**Secreted proteins of human MIA PaCa-2 pancreatic cancer cells (rows 1–274 of 1096)**

MIA PaCa-2 is a pancreatic ductal adenocarcinoma cell line. The cells were grown to near confluence, washed and kept in serum-free medium for 24 hours. The conditioned medium was then filtered to remove debris, concentrated and analysed by mass spectrometry.

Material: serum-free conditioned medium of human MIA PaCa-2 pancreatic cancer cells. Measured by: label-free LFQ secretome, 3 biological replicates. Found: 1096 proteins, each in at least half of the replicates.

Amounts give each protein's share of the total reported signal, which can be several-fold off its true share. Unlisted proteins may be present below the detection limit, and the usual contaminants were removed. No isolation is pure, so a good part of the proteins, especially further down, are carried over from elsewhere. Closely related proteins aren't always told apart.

| symbol | abundance (%) |
| --- | --- |
| APP | 4.9 |
| CTSD | 4.3 |
| PTX3 | 3.8 |
| SERPINA3 | 3.7 |
| SERPINF1 | 3.7 |
| QSOX1 | 3 |
| NUCB1 | 2.1 |
| CD109 | 2.1 |
| HEXB | 1.9 |
| COL1A2 | 1.8 |
| LOXL2 | 1.7 |
| SERPINE1 | 1.6 |
| CLSTN1 | 1.5 |
| VIM | 1.4 |
| DAG1 | 1.4 |
| CD44 | 1.3 |
| COL5A2 | 1.3 |
| APLP2 | 1.2 |
| COL6A1 | 1.2 |
| TPP1 | 1.1 |
| PRCP | 1 |
| EEF1A1P5/EEF1A1 | 0.93 |
| GSN | 0.91 |
| MAN2A1 | 0.91 |
| GGH | 0.87 |
| GOLM1 | 0.84 |
| PLOD3 | 0.77 |
| IGFBP6 | 0.76 |
| CTSC | 0.75 |
| LMNA | 0.71 |
| TGOLN2 | 0.7 |
| FAM3C | 0.7 |
| CTSB | 0.69 |
| PRDX1 | 0.67 |
| ACTG1 | 0.67 |
| PLTP | 0.65 |
| ANXA2/ANXA2P2 | 0.56 |
| AXL | 0.53 |
| LGMN | 0.52 |
| PLOD1 | 0.51 |
| PTPRF | 0.51 |
| GNS | 0.51 |
| SDC4 | 0.49 |
| HSPA5 | 0.49 |
| TFRC | 0.48 |
| NPM1 | 0.47 |
| PROCR | 0.47 |
| PVR | 0.47 |
| TIMP1 | 0.46 |
| HEXA | 0.46 |
| HSPA8 | 0.46 |
| CTSL | 0.45 |
| CLU | 0.43 |
| LDLR | 0.43 |
| CANT1 | 0.39 |
| FLNB | 0.37 |
| PDIA3 | 0.36 |
| MSN | 0.34 |
| PSAP | 0.34 |
| GLA | 0.31 |
| ANXA1 | 0.31 |
| ENO1 | 0.31 |
| GAA | 0.3 |
| FUCA2 | 0.3 |
| CTSV | 0.3 |
| ALDOA | 0.29 |
| C3 | 0.29 |
| PLAU | 0.29 |
| CTBS | 0.29 |
| PLA2G15 | 0.29 |
| CTSA | 0.28 |
| ADGRG6 | 0.28 |
| LAMC1 | 0.27 |
| AGRN | 0.27 |
| ACTN4 | 0.26 |
| B4GAT1 | 0.26 |
| HSPG2 | 0.26 |
| GALNS | 0.26 |
| SIAE | 0.25 |
| PPIA | 0.24 |
| ADAM10 | 0.24 |
| BTD | 0.24 |
| EZR | 0.23 |
| NAGLU | 0.23 |
| SEMA3C | 0.23 |
| TPI1 | 0.23 |
| GOT2 | 0.22 |
| SEMA3A | 0.22 |
| PKM | 0.21 |
| TNFRSF6B | 0.21 |
| SLC3A2 | 0.21 |
| NCL | 0.21 |
| PFN1 | 0.21 |
| ATRN | 0.2 |
| COL6A3 | 0.19 |
| ECE1 | 0.19 |
| ECM1 | 0.19 |
| HSPA13 | 0.19 |
| FLNA | 0.19 |
| PTPRZ1 | 0.18 |
| AK2 | 0.18 |
| KRT8 | 0.18 |
| KRT18 | 0.18 |
| SRGN | 0.18 |
| LMAN2 | 0.17 |
| MANBA | 0.17 |
| CTSZ | 0.17 |
| CPE | 0.17 |
| HYOU1 | 0.16 |
| MAN2B1 | 0.16 |
| PRNP | 0.16 |
| TGFB1 | 0.16 |
| IGF2R | 0.15 |
| COCH | 0.15 |
| TPM3 | 0.15 |
| PTPRS | 0.15 |
| SEMA4B | 0.14 |
| CST3 | 0.14 |
| SERPINE2 | 0.14 |
| HMGB1 | 0.14 |
| DSG2 | 0.14 |
| COL6A2 | 0.14 |
| NT5E | 0.14 |
| PSMB4 | 0.14 |
| DNASE2 | 0.14 |
| NME2/NME1 | 0.13 |
| ICAM5 | 0.13 |
| SLC39A10 | 0.13 |
| FKBP4 | 0.13 |
| ARSA | 0.13 |
| PLBD2 | 0.13 |
| YWHAE | 0.12 |
| EPHA4 | 0.12 |
| LGALS3 | 0.12 |
| MAN2B2 | 0.12 |
| PLBD1 | 0.12 |
| NEO1 | 0.12 |
| MGAT5 | 0.12 |
| PGK1 | 0.12 |
| DNAJC8 | 0.11 |
| MGAT1 | 0.11 |
| CUTA | 0.11 |
| FSTL1 | 0.11 |
| PPT1 | 0.11 |
| PROS1 | 0.11 |
| GCNT2 | 0.11 |
| L1CAM | 0.11 |
| DPP7 | 0.1 |
| VCL | 0.099 |
| PRKCSH | 0.097 |
| OSMR | 0.097 |
| S100A4 | 0.097 |
| NAGA | 0.095 |
| TXNRD1 | 0.095 |
| ACTN1 | 0.094 |
| HLA-A | 0.094 |
| EEF2 | 0.093 |
| PDIA4 | 0.093 |
| QPCT | 0.093 |
| CACHD1 | 0.092 |
| LAMP1 | 0.09 |
| GSTP1 | 0.089 |
| STIP1 | 0.088 |
| TUBA1B/TUBA1C/TUBA1A/… | 0.087 |
| SLC38A10 | 0.087 |
| CLN5 | 0.084 |
| PEBP1 | 0.083 |
| LIPA | 0.083 |
| XYLT2 | 0.082 |
| CSF1 | 0.082 |
| C1S | 0.081 |
| COL18A1 | 0.08 |
| LNPEP | 0.079 |
| MANEA | 0.078 |
| MYH9 | 0.078 |
| CFL1 | 0.078 |
| ALDH1A1 | 0.078 |
| IMUP | 0.078 |
| NAMPT | 0.076 |
| TPR | 0.076 |
| PPIB | 0.076 |
| CHST14 | 0.075 |
| S100A6 | 0.075 |
| PRDX2 | 0.075 |
| UBA1 | 0.075 |
| ITGB1 | 0.074 |
| GALNT2 | 0.074 |
| GAPDH | 0.074 |
| PLXNB2 | 0.073 |
| SDF4 | 0.073 |
| ULBP2/RAET1L/RAET1G | 0.073 |
| SEZ6L2 | 0.073 |
| ITGA3 | 0.071 |
| HSPB1 | 0.071 |
| MELTF | 0.071 |
| CAP1 | 0.071 |
| MINPP1 | 0.07 |
| FKBP10 | 0.07 |
| HSP90AB1 | 0.07 |
| CPD | 0.068 |
| PDIA6 | 0.067 |
| HNRNPC | 0.066 |
| PLD3 | 0.066 |
| TGFBR3 | 0.066 |
| SECTM1 | 0.065 |
| CACYBP | 0.065 |
| ANGPTL4 | 0.065 |
| UBC | 0.065 |
| PAM | 0.065 |
| GNPTG | 0.064 |
| B3GNT2 | 0.064 |
| HSP90AA1 | 0.064 |
| PDCD6IP | 0.063 |
| B2M | 0.061 |
| HSPD1 | 0.061 |
| GANAB | 0.061 |
| TKT | 0.06 |
| GBA1 | 0.06 |
| CTSH | 0.059 |
| EFNA1 | 0.059 |
| CA11 | 0.058 |
| YWHAG | 0.058 |
| PABPC1 | 0.058 |
| PTK7 | 0.057 |
| DNAJB11 | 0.057 |
| TMSB10 | 0.056 |
| KTN1 | 0.056 |
| TMEM132A | 0.056 |
| TMSB4X | 0.055 |
| WARS1 | 0.055 |
| CRISPLD2 | 0.055 |
| B3GAT3 | 0.054 |
| DSP | 0.053 |
| PLXNA1 | 0.053 |
| SUMF2 | 0.053 |
| SYNCRIP | 0.053 |
| PLEC | 0.052 |
| MRC2 | 0.052 |
| CAPRIN1 | 0.051 |
| LDHA | 0.051 |
| ACE | 0.05 |
| EPHA2 | 0.05 |
| NUCKS1 | 0.05 |
| RTN4R | 0.049 |
| NOMO1/NOMO3/NOMO2 | 0.048 |
| EPHB2 | 0.047 |
| ENTPD6 | 0.047 |
| DCBLD1 | 0.047 |
| HMGB2 | 0.047 |
| CLIC1 | 0.046 |
| ICOSLG | 0.046 |
| LAMA5 | 0.045 |
| TIMP2 | 0.044 |
| LMNB1 | 0.044 |
| PTPRK | 0.044 |
| TUBB | 0.044 |
| HNRNPA2B1 | 0.044 |
| GPC1 | 0.043 |
| RDX | 0.043 |
| HNRNPD | 0.043 |
| ADAMTS4 | 0.043 |
| MDH2 | 0.042 |
| TGFBI | 0.042 |
| PSMB6 | 0.041 |
| PCDH1 | 0.041 |
| SEMA4C | 0.04 |
| BSG | 0.04 |
| PCDHGC3 | 0.038 |
| PLIN3 | 0.038 |
| RTN4RL2 | 0.038 |
| GLG1 | 0.038 |
| QSOX2 | 0.038 |
| FAT1 | 0.037 |
| MICA | 0.037 |

Values are each protein's share of the total signal in the medium, not absolute amounts. Shed ectodomains of membrane proteins (APP, CD109, calsyntenin-1) are prominent near the top, alongside lysosomal hydrolases such as cathepsin D and hexosaminidase and secreted serpins. Some cytoplasmic and nuclear proteins, such as actin, vimentin and nucleophosmin, also appear, probably from a small amount of cell lysis during conditioning.